# Vacuolar protein sorting 13 homolog C (VPS13C), Gallus gallus

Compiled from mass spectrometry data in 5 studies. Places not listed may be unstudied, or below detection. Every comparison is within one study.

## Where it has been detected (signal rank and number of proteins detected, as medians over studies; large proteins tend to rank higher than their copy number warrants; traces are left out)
- bursa of Fabricius (Gallus gallus with Reticuloendotheliosis virus); rank 1400 of 5600 (1 study)
- DT40 cells; rank 1700 of 6100 (1 study)
- brain; rank 2700 of 6300 (1 study)
- liver; rank 3500 of 5300 (1 study)

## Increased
- chondrogenic micromass cultures from chicken embryonic limb bud chondroprogenitor cells | day 15 vs day 1 of chondrogenic culture | 1.6× (n=3)